== Sus scrofa NP_001230149.1, lon protease homolog, mitochondrial ==

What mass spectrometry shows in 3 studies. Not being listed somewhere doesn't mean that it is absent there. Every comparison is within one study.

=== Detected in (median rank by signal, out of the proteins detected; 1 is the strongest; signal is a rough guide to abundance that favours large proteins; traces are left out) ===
- heart; no. 380 of 1300 (2 studies, 320 to 440)
- skeletal muscle (upper arm); no. 530 of 1600 (1 study)
- skeletal muscle (thigh); no. 590 of 1700 (1 study)
- skeletal muscle; no. 770 of 1800 (2 studies, 600 to 940)
- biceps femoris muscle; no. 630 of 910 (1 study)
- triceps brachii muscle; no. 650 of 950 (1 study)
- muscle satellite cells; no. 1300 of 2700 (1 study)

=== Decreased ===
- DMD exon 52 deletion vs wild type, younger than 1 week, in skeletal muscle of domestic pigs: 1.9× (n=4)